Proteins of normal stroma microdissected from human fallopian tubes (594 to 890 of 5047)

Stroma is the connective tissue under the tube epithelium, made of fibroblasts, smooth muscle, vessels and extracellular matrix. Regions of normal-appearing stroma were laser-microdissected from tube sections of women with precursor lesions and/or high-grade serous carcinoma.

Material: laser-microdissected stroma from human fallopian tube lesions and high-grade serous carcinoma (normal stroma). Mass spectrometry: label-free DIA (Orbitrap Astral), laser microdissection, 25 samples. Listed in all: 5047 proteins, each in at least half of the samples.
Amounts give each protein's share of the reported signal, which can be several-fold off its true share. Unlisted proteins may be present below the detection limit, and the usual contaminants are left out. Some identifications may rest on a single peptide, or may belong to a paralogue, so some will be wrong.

SDHB (Succinate dehydrogenase [ubiquinone] iron-sulfur subunit, mitochondrial): 0.025%; RCC2 (Protein RCC2): 0.025%; CTNND1 (Catenin delta-1): 0.025%; MAOB (Amine oxidase [flavin-containing] B): 0.025%; HADHA (Trifunctional enzyme subunit alpha, mitochondrial): 0.025%; SLC25A5 (ADP/ATP translocase 2): 0.025%; THY1 (Thy-1 membrane glycoprotein): 0.025%; TXNL1 (Thioredoxin-like protein 1): 0.025%; EIF4A3 (Eukaryotic initiation factor 4A-III): 0.025%; EZR (Ezrin): 0.025%; SFRP4 (Secreted frizzled-related protein 4): 0.025%; NRAS (GTPase NRas): 0.025%; CS (Citrate synthase, mitochondrial): 0.025%; U2AF1 (Splicing factor U2AF 35 kDa subunit): 0.025%; ITIH1 (Inter-alpha-trypsin inhibitor heavy chain H1): 0.025%; APOD (Apolipoprotein D): 0.025%.
RUVBL1 (RuvB-like 1): 0.025%; TOR1AIP1 (Torsin-1A-interacting protein 1): 0.025%; EMD (Emerin): 0.025%; IMPA1 (Inositol monophosphatase 1): 0.025%; FUCA1 (Tissue alpha-L-fucosidase): 0.024%; ECHS1 (Enoyl-CoA hydratase, mitochondrial): 0.024%; ERP44 (Endoplasmic reticulum resident protein 44): 0.024%; RNPEP (Aminopeptidase B): 0.024%; RAB11B (Ras-related protein Rab-11B): 0.024%; BLVRA (Biliverdin reductase A): 0.024%; EMILIN3 (EMILIN-3): 0.024%; CCT6B (T-complex protein 1 subunit zeta-2): 0.024%; UBE2V2 (Ubiquitin-conjugating enzyme E2 variant 2): 0.024%; DDAH2 (Putative hydrolase DDAH2): 0.024%; PFDN1 (Prefoldin subunit 1): 0.024%, found in 24 of 25; JUP (Junction plakoglobin): 0.024%.
RRAS (Ras-related protein R-Ras): 0.024%; NES (Nestin): 0.024%; CUTA (Protein CutA): 0.024%; EIF3F (Eukaryotic translation initiation factor 3 subunit F): 0.024%; KNG1 (Kininogen-1): 0.024%; KHDRBS1 (KH domain-containing, RNA-binding, signal transduction-associated protein 1): 0.024%; GMPS (GMP synthase [glutamine-hydrolyzing]): 0.024%; SH3BGRL (Adapter SH3BGRL): 0.024%; ANXA4 (Annexin A4): 0.024%; LTF (Lactotransferrin): 0.024%; RPL21 (Large ribosomal subunit protein eL21): 0.024%; WFS1 (Wolframin): 0.024%; UGP2 (UTP--glucose-1-phosphate uridylyltransferase): 0.024%; BLVRB (Flavin reductase (NADPH)): 0.023%; DDT (D-dopachrome decarboxylase): 0.023%; ACADM (Medium-chain specific acyl-CoA dehydrogenase, mitochondrial): 0.023%.
MYH10 (Myosin-10): 0.023%; ANP32A (Acidic leucine-rich nuclear phosphoprotein 32 family member A): 0.023%; MGST2 (Microsomal glutathione S-transferase 2): 0.023%; PDCD6 (Programmed cell death protein 6): 0.023%; SARNP (SAP domain-containing ribonucleoprotein): 0.023%; SEPTIN8 (Septin-8): 0.023%; RPS4X (Small ribosomal subunit protein eS4, X isoform): 0.023%; FKBP3 (Peptidyl-prolyl cis-trans isomerase FKBP3): 0.023%; SERPINF2 (Alpha-2-antiplasmin): 0.023%; SNX3 (Sorting nexin-3): 0.023%; LGALS1 (Galectin-1): 0.023%; TBCA (Tubulin-specific chaperone A): 0.023%; DYNC1I2 (Cytoplasmic dynein 1 intermediate chain 2): 0.023%; SF3B3 (Splicing factor 3B subunit 3): 0.023%; HSPA4 (Heat shock 70 kDa protein 4): 0.023%; DDB1 (DNA damage-binding protein 1): 0.023%.
COX7A2 (Cytochrome c oxidase subunit 7A2, mitochondrial): 0.023%; NSF (Vesicle-fusing ATPase): 0.023%; GSTM2 (Glutathione S-transferase Mu 2): 0.023%; PARP1 (Poly [ADP-ribose] polymerase 1): 0.023%; PSMA7 (Proteasome subunit alpha type-7): 0.023%; SSRP1 (FACT complex subunit SSRP1): 0.023%; PABPN1 (Polyadenylate-binding protein 2): 0.023%; RPL7 (Large ribosomal subunit protein uL30): 0.023%; CTSC (Dipeptidyl peptidase 1): 0.023%; MAT2B (Methionine adenosyltransferase 2 subunit beta): 0.023%; SRRM2 (Serine/arginine repetitive matrix protein 2): 0.023%; RPS10 (Small ribosomal subunit protein eS10): 0.023%; GALM (Galactose mutarotase): 0.023%; TUBA4B (Tubulin-like protein alpha-4B): 0.022%; EIF3CL/EIF3C (Eukaryotic translation initiation factor 3 subunit C-like protein): 0.022%; ERP29 (Endoplasmic reticulum resident protein 29): 0.022%.
CD248 (Endosialin): 0.022%; TMOD1 (Tropomodulin-1): 0.022%; ATIC (Bifunctional purine biosynthesis protein ATIC): 0.022%; DAD1 (Dolichyl-diphosphooligosaccharide--protein glycosyltransferase subunit DAD1): 0.022%; PSMB3 (Proteasome subunit beta type-3): 0.022%; UQCRC1 (Cytochrome b-c1 complex subunit 1, mitochondrial): 0.022%; CYB5B (Cytochrome b5 type B): 0.022%; RPN2 (Dolichyl-diphosphooligosaccharide--protein glycosyltransferase subunit 2): 0.022%; SUGT1 (Protein SGT1 homolog): 0.022%; COL4A6 (Collagen alpha-6(IV) chain): 0.022%; ATP6V1H (V-type proton ATPase subunit H): 0.022%; PSMA5 (Proteasome subunit alpha type-5): 0.022%; RPRD1B (Regulation of nuclear pre-mRNA domain-containing protein 1B): 0.022%; ARL8B (ADP-ribosylation factor-like protein 8B): 0.022%; FKBP1A (Peptidyl-prolyl cis-trans isomerase FKBP1A): 0.022%; LNPK (Endoplasmic reticulum junction formation protein lunapark): 0.022%.
SNRPB/SNRPN (Small nuclear ribonucleoprotein-associated proteins B and B'): 0.022%; SLC25A4 (ADP/ATP translocase 1): 0.022%; ARPC2 (Actin-related protein 2/3 complex subunit 2): 0.022%; COPB1 (Coatomer subunit beta): 0.022%; RAB10 (Ras-related protein Rab-10): 0.022%; ECH1 (Delta(3,5)-Delta(2,4)-dienoyl-CoA isomerase, mitochondrial): 0.022%; TLN2 (Talin-2): 0.022%; SFN (14-3-3 protein sigma): 0.022%, found in 23 of 25; PSMC4 (26S proteasome regulatory subunit 6B): 0.022%; RBM14 (RNA-binding protein 14): 0.022%; LMOD1 (Leiomodin-1): 0.022%; APOE (Apolipoprotein E): 0.022%; SAR1A (Small COPII coat GTPase SAR1A): 0.022%; IGHA2 (Immunoglobulin heavy constant alpha 2): 0.021%, found in 23 of 25; MFAP4 (Microfibril-associated glycoprotein 4): 0.021%; MTPN (Myotrophin): 0.021%.
STXBP1 (Syntaxin-binding protein 1): 0.021%; CCT2 (T-complex protein 1 subunit beta): 0.021%; ITGA6 (Integrin alpha-6): 0.021%; PSMA2 (Proteasome subunit alpha type-2): 0.021%; CFH (Complement factor H): 0.021%; NOP56 (Nucleolar protein 56): 0.021%; SERPINB1 (Leukocyte elastase inhibitor): 0.021%; RAB21 (Ras-related protein Rab-21): 0.021%; CPNE1 (Copine-1): 0.021%; CACNG6 (Voltage-dependent calcium channel gamma-6 subunit): 0.021%, found in 24 of 25; RPL39/RPL39P5 (Large ribosomal subunit protein eL39): 0.021%; FUBP1 (Far upstream element-binding protein 1): 0.021%; DNM2 (Dynamin-2): 0.021%; UNC45A (Protein unc-45 homolog A): 0.021%; AKR1B1 (Aldo-keto reductase family 1 member B1): 0.021%; VDAC2 (Non-selective voltage-gated ion channel VDAC2): 0.02%.
GRHPR (Glyoxylate reductase/hydroxypyruvate reductase): 0.02%; PARVA (Alpha-parvin): 0.02%; CAPG (Macrophage-capping protein): 0.02%; SIRPA (Tyrosine-protein phosphatase non-receptor type substrate 1): 0.02%, found in 24 of 25; LGALS3BP (Galectin-3-binding protein): 0.02%; EIF3K (Eukaryotic translation initiation factor 3 subunit K): 0.02%; AHCYL1 (S-adenosylhomocysteine hydrolase-like protein 1): 0.02%; HMGB1 (High mobility group protein B1): 0.02%; SFXN3 (Sideroflexin-3): 0.02%; DHX15 (ATP-dependent RNA helicase DHX15): 0.02%; IARS1 (Isoleucine--tRNA ligase, cytoplasmic): 0.02%; EPHX2 (Bifunctional epoxide hydrolase 2): 0.02%; ITGA3 (Integrin alpha-3): 0.02%; USP14 (Ubiquitin carboxyl-terminal hydrolase 14): 0.02%; C5 (Complement C5): 0.02%; LIMS1 (LIM and senescent cell antigen-like-containing domain protein 1): 0.02%.
RPL32 (Large ribosomal subunit protein eL32): 0.02%; CHCHD2P9/CHCHD2 (Putative coiled-coil-helix-coiled-coil-helix domain-containing protein CHCHD2P9, mitochondrial): 0.02%; BRD10 (Uncharacterized bromodomain-containing protein 10): 0.02%, found in 22 of 25; F9 (Coagulation factor IX): 0.02%; HSP90AB2P (Putative heat shock protein HSP 90-beta 2): 0.02%, found in 18 of 25; ANXA7 (Annexin A7): 0.02%; FBL (rRNA 2'-O-methyltransferase fibrillarin): 0.02%; DNM1L (Dynamin-1-like protein): 0.02%; TCP1 (T-complex protein 1 subunit alpha): 0.02%; MATN2 (Matrilin-2): 0.02%; HNRNPAB (Heterogeneous nuclear ribonucleoprotein A/B): 0.02%; RPL3 (Large ribosomal subunit protein uL3): 0.02%; RALB (Ras-related protein Ral-B): 0.02%; MAPRE1 (Microtubule-associated protein RP/EB family member 1): 0.02%; SRP14 (Signal recognition particle 14 kDa protein): 0.019%; PPL (Periplakin): 0.019%.
RBPMS (RNA-binding protein with multiple splicing): 0.019%; HNRNPH1 (Heterogeneous nuclear ribonucleoprotein H): 0.019%; PDIA5 (Protein disulfide-isomerase A5): 0.019%, found in 24 of 25; HSPA12A (Heat shock 70 kDa protein 12A): 0.019%; CTNNA1 (Catenin alpha-1): 0.019%; REEP5 (Receptor expression-enhancing protein 5): 0.019%; NDUFV2 (NADH dehydrogenase [ubiquinone] flavoprotein 2, mitochondrial): 0.019%; PSMA4 (Proteasome subunit alpha type-4): 0.019%; LSM3 (U6 snRNA-associated Sm-like protein LSm3): 0.019%; GC (Vitamin D-binding protein): 0.019%; UFM1 (Ubiquitin-fold modifier 1): 0.019%; NFIC (Nuclear factor 1 C-type): 0.019%; RPL29 (Large ribosomal subunit protein eL29): 0.019%; GSTT1 (Glutathione S-transferase theta-1): 0.019%; TUBB2A (Tubulin beta-2A chain): 0.019%; NARS1 (Asparagine--tRNA ligase, cytoplasmic): 0.019%.
PSMD3 (26S proteasome non-ATPase regulatory subunit 3): 0.019%; AIFM1 (Apoptosis-inducing factor 1, mitochondrial): 0.019%; RAB28 (Ras-related protein Rab-28): 0.019%; ASAH1 (Acid ceramidase): 0.019%; SMARCA2 (SWI/SNF-related matrix-associated actin-dependent regulator of chromatin subfamily A member 2): 0.019%; CDC42EP4 (Cdc42 effector protein 4): 0.019%; PDHA1 (Pyruvate dehydrogenase E1 component subunit alpha, somatic form, mitochondrial): 0.019%; STAT1 (Signal transducer and activator of transcription 1-alpha/beta): 0.019%; TMED10 (Transmembrane emp24 domain-containing protein 10): 0.019%; FMOD (Fibromodulin): 0.019%; EEF1B2 (Elongation factor 1-beta): 0.018%; PODN (Podocan): 0.018%; PSMA3 (Proteasome subunit alpha type-3): 0.018%; DDX5 (Probable ATP-dependent RNA helicase DDX5): 0.018%; HMGN5 (High mobility group nucleosome-binding domain-containing protein 5): 0.018%; HSD17B12 (Very-long-chain 3-oxoacyl-CoA reductase): 0.018%.
DENND4A (C-myc promoter-binding protein): 0.018%, found in 15 of 25; RPL34 (Large ribosomal subunit protein eL34): 0.018%; TPD52L2 (Tumor protein D54): 0.018%; STT3A (Dolichyl-diphosphooligosaccharide--protein glycosyltransferase subunit STT3A): 0.018%; VPS4A (Vacuolar protein sorting-associated protein 4A): 0.018%; NDUFA13 (NADH dehydrogenase [ubiquinone] 1 alpha subcomplex subunit 13): 0.018%; LEMD2 (LEM domain-containing protein 2): 0.018%; EPDR1 (Mammalian ependymin-related protein 1): 0.018%; SNX1 (Sorting nexin-1): 0.018%; ANXA11 (Annexin A11): 0.018%; SF3A1 (Splicing factor 3A subunit 1): 0.018%; ACADVL (Very long-chain specific acyl-CoA dehydrogenase, mitochondrial): 0.018%; MT-CO2 (Cytochrome c oxidase subunit 2): 0.018%; EIF3A (Eukaryotic translation initiation factor 3 subunit A): 0.018%; UPF1 (Regulator of nonsense transcripts 1): 0.018%; NDUFS1 (NADH-ubiquinone oxidoreductase 75 kDa subunit, mitochondrial): 0.018%.
FCGRT (IgG receptor FcRn large subunit p51): 0.018%; APOA2 (Apolipoprotein A-II): 0.018%; SHROOM3 (Protein Shroom3): 0.018%; SUMO4 (Small ubiquitin-related modifier 4): 0.018%; ATP5F1D (ATP synthase F(1) complex subunit delta, mitochondrial): 0.018%; GSTM3 (Glutathione S-transferase Mu 3): 0.018%; PSMD14 (26S proteasome non-ATPase regulatory subunit 14): 0.018%; USP5 (Ubiquitin carboxyl-terminal hydrolase 5): 0.018%; AHSG (Alpha-2-HS-glycoprotein): 0.018%, found in 24 of 25; GALK1 (Galactokinase): 0.018%; MAT2A (S-adenosylmethionine synthase isoform type-2): 0.018%; UCHL5 (Ubiquitin carboxyl-terminal hydrolase isozyme L5): 0.018%, found in 22 of 25; RAD23B (UV excision repair protein RAD23 homolog B): 0.018%; ANK2 (Ankyrin-2): 0.018%; RANBP1 (Ran-specific GTPase-activating protein): 0.018%; NIT2 (Omega-amidase NIT2): 0.018%.
CDIPT (CDP-diacylglycerol--inositol 3-phosphatidyltransferase): 0.018%; ACAA2 (3-ketoacyl-CoA thiolase, mitochondrial): 0.018%; CCT4 (T-complex protein 1 subunit delta): 0.018%; ITGA5 (Integrin alpha-5): 0.018%; ASRGL1 (Isoaspartyl peptidase/L-asparaginase): 0.018%; ACP1 (Low molecular weight phosphotyrosine protein phosphatase): 0.018%; CARS1 (Cysteine--tRNA ligase, cytoplasmic): 0.017%; RPS27L (Ribosomal protein eS27-like): 0.017%; CPNE3 (Copine-3): 0.017%; UQCRC2 (Cytochrome b-c1 complex subunit 2, mitochondrial): 0.017%; NUMA1 (Nuclear mitotic apparatus protein 1): 0.017%; ESD (S-formylglutathione hydrolase): 0.017%; PSMB9 (Proteasome subunit beta type-9): 0.017%; UBTF (Nucleolar transcription factor 1): 0.017%; TMED4 (Transmembrane emp24 domain-containing protein 4): 0.017%; MUCL1 (Mucin-like protein 1): 0.017%.
ARF6 (ADP-ribosylation factor 6): 0.017%; EIF4A2 (Eukaryotic initiation factor 4A-II): 0.017%; S100A11 (Protein S100-A11): 0.017%; NAP1L4 (Nucleosome assembly protein 1-like 4): 0.017%; SNX2 (Sorting nexin-2): 0.017%; CALM1/CALM2/CALM3 (Calmodulin-1): 0.017%; RSU1 (Ras suppressor protein 1): 0.017%; DDX6 (Probable ATP-dependent RNA helicase DDX6): 0.017%; GLIPR2 (Golgi-associated plant pathogenesis-related protein 1): 0.017%; LTBP1 (Latent-transforming growth factor beta-binding protein 1): 0.017%; NSFL1C (NSFL1 cofactor p47): 0.017%; GPD2 (Glycerol-3-phosphate dehydrogenase, mitochondrial): 0.017%; PSMC2 (26S proteasome regulatory subunit 7): 0.017%; RAB2A (Ras-related protein Rab-2A): 0.017%; GPR82 (Probable G-protein coupled receptor 82): 0.017%, found in 20 of 25; PSMC5 (26S proteasome regulatory subunit 8): 0.017%.
PACS1 (Phosphofurin acidic cluster sorting protein 1): 0.017%; RTCB (RNA-splicing ligase RtcB homolog): 0.017%; SYNCRIP (Heterogeneous nuclear ribonucleoprotein Q): 0.017%; CPB2 (Carboxypeptidase B2): 0.017%; AARS1 (Alanine--tRNA ligase, cytoplasmic): 0.017%; RAB6A (Ras-related protein Rab-6A): 0.017%; VPS35 (Vacuolar protein sorting-associated protein 35): 0.017%; IDH3A (Isocitrate dehydrogenase [NAD] subunit alpha, mitochondrial): 0.017%; PDLIM4 (PDZ and LIM domain protein 4): 0.017%; SEC31A (Protein transport protein Sec31A): 0.017%; VARS1 (Valine--tRNA ligase): 0.017%; IZUMO1 (Izumo sperm-egg fusion protein 1): 0.017%, found in 21 of 25; COX4I1 (Cytochrome c oxidase subunit 4 isoform 1, mitochondrial): 0.017%; GINM1 (Glycoprotein integral membrane protein 1): 0.017%; AP2M1 (AP-2 complex subunit mu): 0.017%; TUBG1 (Tubulin gamma-1 chain): 0.017%.
COPS4 (COP9 signalosome complex subunit 4): 0.016%; UBE2M (NEDD8-conjugating enzyme Ubc12): 0.016%; PFKL (ATP-dependent 6-phosphofructokinase, liver type): 0.016%; SEC24C (Protein transport protein Sec24C): 0.016%; AGO1 (Protein argonaute-1): 0.016%; MT-ATP6 (ATP synthase F(0) complex subunit a): 0.016%; EIF2S1 (Eukaryotic translation initiation factor 2 subunit 1): 0.016%; SAFB (Scaffold attachment factor B1): 0.016%; RAB35 (Ras-related protein Rab-35): 0.016%; TST (Thiosulfate sulfurtransferase): 0.016%; MAOA (Amine oxidase [flavin-containing] A): 0.016%; HSD17B4 (Peroxisomal multifunctional enzyme type 2): 0.016%; COL15A1 (Collagen alpha-1(XV) chain): 0.016%; GGCT (Gamma-glutamylcyclotransferase): 0.016%; TJP1 (Tight junction protein 1): 0.016%; CCT5 (T-complex protein 1 subunit epsilon): 0.016%.
ACOT9 (Acyl-coenzyme A thioesterase 9, mitochondrial): 0.016%; ECI1 (Enoyl-CoA delta isomerase 1, mitochondrial): 0.016%; NEDD8 (Ubiquitin-like protein NEDD8): 0.016%; GNA13 (Guanine nucleotide-binding protein subunit alpha-13): 0.016%; UTRN (Utrophin): 0.016%; DARS1 (Aspartate--tRNA ligase, cytoplasmic): 0.016%; RAB1A (Ras-related protein Rab-1A): 0.016%; RPS24 (Small ribosomal subunit protein eS24): 0.016%; NACA (Nascent polypeptide-associated complex subunit alpha, muscle-specific form): 0.016%.